== col9a3 Collagen, type IX, alpha 3, Danio rerio ==

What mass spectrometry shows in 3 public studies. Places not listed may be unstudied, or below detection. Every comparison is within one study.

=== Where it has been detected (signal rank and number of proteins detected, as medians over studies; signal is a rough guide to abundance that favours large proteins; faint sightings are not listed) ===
embryo; #250 of 1500 (1 study)
larval trunk; #910 of 5700 (1 study)
larva; #640 of 1300 (1 study)